Ugt37D1 (FI03416p) in Drosophila melanogaster

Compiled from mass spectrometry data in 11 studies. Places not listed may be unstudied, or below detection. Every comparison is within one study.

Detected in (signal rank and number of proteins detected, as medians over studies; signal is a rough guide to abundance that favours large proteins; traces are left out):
midgut | #450 of 1400 (3 studies, 280 to 830)
larva | #1100 of 5100 (2 studies, 1000 to 1300)
flight muscle | #1100 of 2200 (1 study)
prepupa | #2300 of 6900 (1 study)
head | #2200 of 5800 (2 studies, 1500 to 2900)

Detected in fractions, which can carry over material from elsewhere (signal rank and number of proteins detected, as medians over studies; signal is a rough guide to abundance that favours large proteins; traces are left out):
Kc167 cells, nucleus | #51 of 3600 (1 study)

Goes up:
fat body of third instar Drosophila melanogaster larvae; POLγ exonuclease-deficient mtDNA mutator vs tamas wild-type control: 1.5x (n=4)
dissected guts of adult male Drosophila melanogaster; P. entomophila infection (6 h) vs uninfected: 1.6x (n=5)
dissected guts of adult male Drosophila melanogaster; P. entomophila infection (16 h) vs uninfected: 1.5x (n=5)
dissected guts of adult female Drosophila melanogaster; P. entomophila infection (16 h) vs uninfected: 1.7x (n=5)

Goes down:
indirect flight muscles of adult Drosophila melanogaster; salm knockdown vs wild type: 7.1x (n=2)

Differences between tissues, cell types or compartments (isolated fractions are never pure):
Drosophila melanogaster; jump muscle vs flight muscle: 2.8x lower (n=2)